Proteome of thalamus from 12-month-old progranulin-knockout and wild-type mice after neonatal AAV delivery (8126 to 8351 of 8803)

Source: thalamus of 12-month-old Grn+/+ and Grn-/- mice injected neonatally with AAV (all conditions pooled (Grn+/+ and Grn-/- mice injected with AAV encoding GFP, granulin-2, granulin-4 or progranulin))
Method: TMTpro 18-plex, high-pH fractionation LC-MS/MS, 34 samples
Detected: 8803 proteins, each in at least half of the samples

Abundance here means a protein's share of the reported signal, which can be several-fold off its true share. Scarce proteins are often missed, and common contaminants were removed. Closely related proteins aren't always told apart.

Samd5  2 ppm
Cfap300  2 ppm
Kcnj5  2 ppm
Zscan26  2 ppm
Togaram1  2 ppm
Morc3  2 ppm
Pcdhga12  2 ppm
Mthfd2  2 ppm
Fa2h  2 ppm
Maz  2 ppm
Aldh1a7  2 ppm
1700071K01Rik  2 ppm
Uhmk1  2 ppm
Kcnk12  2 ppm
Rbms3  2 ppm
Pigw  2 ppm
ARHGAP18  2 ppm
Neu2  2 ppm
Alkbh3  2 ppm
Hltf  2 ppm
Ypel1  2 ppm
Xrcc4  2 ppm
Ccdc120  2 ppm
Larp1b  2 ppm
Vps72  2 ppm
Mctp2  2 ppm
Siae  2 ppm
Cpsf4  2 ppm
Nabp2  2 ppm
Apba3  2 ppm
Clasrp  2 ppm
Kcnj13  2 ppm
Actr6  2 ppm
Smarcc1  2 ppm
Pdlim3  2 ppm
Sesn1  1.9 ppm
Tmem67  1.9 ppm
Selenon  1.9 ppm
Rnf10  1.9 ppm
N4bp2l1  1.9 ppm
Eed  1.9 ppm
Paxip1  1.9 ppm
Plekhm3  1.9 ppm
Pwp2  1.9 ppm
Dcx  1.9 ppm
Tfeb  1.9 ppm
Dyrk1b  1.9 ppm
Trpm2  1.9 ppm
Ubtd1  1.9 ppm
Casp8  1.9 ppm
Ttc28  1.9 ppm
Taf5  1.9 ppm
2310022A10Rik  1.9 ppm
Slc2a4  1.9 ppm
Txlng  1.9 ppm
Rbp4  1.9 ppm
Arhgap22  1.9 ppm
Zdhhc13  1.9 ppm
Manea  1.9 ppm
Tdp1  1.9 ppm
Gnptg  1.8 ppm
Iap  1.8 ppm
Unc93b1  1.8 ppm
Samtor  1.8 ppm
Taf9  1.8 ppm
Plekhf2  1.8 ppm
Kcnj4  1.8 ppm
Myo5b  1.8 ppm
Kdm2a  1.8 ppm
Cntnap3  1.8 ppm
Kcnn1  1.8 ppm
Chd6  1.8 ppm
Gtpbp10  1.8 ppm
Abhd13  1.8 ppm
Sox6  1.8 ppm
Adh1  1.8 ppm
Ldhc  1.8 ppm
Anapc10  1.8 ppm
Ak7  1.8 ppm
Klhl4  1.8 ppm
Polr1f  1.8 ppm
C5  1.8 ppm
Gxylt1  1.8 ppm
Rassf8  1.8 ppm
Rbm33  1.8 ppm
Txndc15  1.8 ppm
Myl12a  1.8 ppm
Klhl2  1.8 ppm
Med27  1.8 ppm
Znf787  1.8 ppm
Galnt14  1.8 ppm
Gemin6  1.8 ppm
Atp5d  1.8 ppm
Chst11  1.8 ppm
Sash3  1.8 ppm
Dcp1b  1.8 ppm
Pigb  1.8 ppm
Coch  1.8 ppm
Fcgr3  1.8 ppm
Tmem132d  1.8 ppm
Arhgap10  1.8 ppm
Xaf1  1.7 ppm
Pld5  1.7 ppm
Bmpr1b  1.7 ppm
Lims2  1.7 ppm
Kif2c  1.7 ppm
Tmem117  1.7 ppm
Plekhg5  1.7 ppm
Nudt15  1.7 ppm
Il34  1.7 ppm
Q9CRW3 (UPF0538 protein C2orf76 homolog)  1.7 ppm
Gm5678  1.7 ppm
Ano1  1.7 ppm
Sdad1  1.7 ppm
Sgcd  1.7 ppm
Tnrc6c  1.7 ppm
Nbeal1  1.7 ppm
Heatr5a  1.7 ppm
Dgcr8  1.7 ppm
Mtmr14  1.7 ppm
C9  1.7 ppm
Rsbn1l  1.7 ppm
Rpap2  1.7 ppm
Sting1  1.7 ppm
1110065P20Rik  1.7 ppm
Cetn4  1.7 ppm
Calca  1.7 ppm
Shroom1  1.7 ppm
Sh3yl1  1.7 ppm
Npm3  1.7 ppm
Tm7sf3  1.7 ppm
Cnn2  1.7 ppm
Rbfa  1.7 ppm
Taf5l  1.7 ppm
Mmrn2  1.7 ppm
Trim47  1.6 ppm
Alkbh7  1.6 ppm
Rnft2  1.6 ppm
Cyp4f13  1.6 ppm
Lrrtm4  1.6 ppm
Camta2  1.6 ppm
Arel1  1.6 ppm
Nol8  1.6 ppm
Sema3a  1.6 ppm
Chadl  1.6 ppm
Rubcn  1.6 ppm
Med29  1.6 ppm
Ptrh1  1.6 ppm
Pex10  1.6 ppm
Jchain  1.6 ppm
Nkd1  1.6 ppm
Setd1a  1.6 ppm
Pfkfb3  1.6 ppm
Pigg  1.6 ppm
Dhx35  1.6 ppm
Eapp  1.6 ppm
Atxn1l  1.6 ppm
Usp38  1.6 ppm
Fgd5  1.6 ppm
Cfap57  1.6 ppm
Dcbld2  1.6 ppm
Lrrc45  1.6 ppm
Zfp334  1.6 ppm
Q8BIF4 (MEF2_binding domain-containing protein)  1.6 ppm
Fbxo27  1.6 ppm
Micu2  1.6 ppm
Notch1  1.6 ppm
Cmtm3  1.6 ppm
Vps37d  1.6 ppm
Nts  1.6 ppm
Pkn3  1.6 ppm
Qpctl  1.6 ppm
Tada3  1.6 ppm
Crygn  1.6 ppm
Cnot8  1.5 ppm
Nupl2  1.5 ppm
Heg1  1.5 ppm
Tnfaip3  1.5 ppm
Zeb1  1.5 ppm
Klhl29  1.5 ppm
Ly6d  1.5 ppm
Slc35a1  1.5 ppm
Ephx4  1.5 ppm
Pip5k1b  1.5 ppm
Ddx49  1.5 ppm
Fam102b  1.5 ppm
Pum3  1.5 ppm
Acad10  1.5 ppm
Cdk2  1.5 ppm
Pop7  1.5 ppm
Usp9y  1.5 ppm
Smarcad1  1.5 ppm
Pigz  1.5 ppm
Otof  1.5 ppm
Mindy4  1.5 ppm
Kbtbd8  1.5 ppm
Noc3l  1.5 ppm
Ift70a1  1.5 ppm
Fbxo9  1.5 ppm
Dscam  1.5 ppm
Nhlrc1  1.5 ppm
Pik3c2b  1.5 ppm
Ten1  1.5 ppm
Ess2  1.5 ppm
Ccser1  1.5 ppm
Gpr62  1.5 ppm
Sh2b2  1.5 ppm
Utp14a  1.5 ppm
Dnajb13  1.5 ppm
Fbxo30  1.5 ppm
Bgn  1.5 ppm
Znrf1  1.5 ppm
Fbln2  1.5 ppm
Fgfr1  1.4 ppm
Cep250  1.4 ppm
Vipr2  1.4 ppm
Lratd2  1.4 ppm
Rbm7  1.4 ppm
Hirip3  1.4 ppm
Xylt1  1.4 ppm
Bloc1s6  1.4 ppm
Mdm1  1.4 ppm
Wnt7b  1.4 ppm
Tbc1d16  1.4 ppm
Higd1a  1.4 ppm
mKIAA0392  1.4 ppm